spdSyn3 Spermidine synthase 3 in Oryza sativa

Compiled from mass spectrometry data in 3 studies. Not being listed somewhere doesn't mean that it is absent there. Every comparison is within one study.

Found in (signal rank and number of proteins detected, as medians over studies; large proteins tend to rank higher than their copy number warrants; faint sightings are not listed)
- seed [rank 900 of 6000 (1 study)]
- leaf [rank 1600 of 7800 (3 studies, 350 to 3100)]

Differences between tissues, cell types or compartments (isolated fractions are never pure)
- Oryza sativa; seed vs leaf: 2.1x lower (n=3)